## Small molecules in human blood plasma from euploid individuals (negative-ion metabolomics)

Plasma from people without trisomy 21 was extracted with cold methanol, acetonitrile and water. It was analysed by untargeted liquid chromatography–mass spectrometry in negative-ion mode, which favours organic acids, sugars and phosphates. These samples were the euploid controls in a Down syndrome metabolomics study.

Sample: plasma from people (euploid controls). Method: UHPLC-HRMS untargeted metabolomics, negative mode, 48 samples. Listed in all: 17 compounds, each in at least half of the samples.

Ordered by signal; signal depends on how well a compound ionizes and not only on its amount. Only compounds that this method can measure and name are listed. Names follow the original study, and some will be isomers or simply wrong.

{"Rank": 1, "Name": "Uric acid"}
{"Rank": 2, "Name": "Lactic acid"}
{"Rank": 3, "Name": "Citric acid"}
{"Rank": 4, "Name": "Ascorbic acid"}
{"Rank": 5, "Name": "Pyruvic acid"}
{"Rank": 6, "Name": "Glucose"}
{"Rank": 7, "Name": "Malic acid"}
{"Rank": 8, "Name": "2-Oxoglutaric acid"}
{"Rank": 9, "Name": "2-Hydroxyglutaric acid"}
{"Rank": 10, "Name": "Phosphate"}
{"Rank": 11, "Name": "Dehydroascorbic acid"}
{"Rank": 12, "Name": "Ribose"}
{"Rank": 13, "Name": "Succinic acid"}
{"Rank": 14, "Name": "Fumaric acid"}
{"Rank": 15, "Name": "3-Sulfocatechol"}
{"Rank": 16, "Name": "Octanoic acid"}
{"Rank": 17, "Name": "Ribose 1-phosphate"}

Uric acid and lactic acid dominate, followed by citric acid and ascorbic acid, a typical picture for plasma organic acids. Several citric acid cycle intermediates are detected at lower intensity.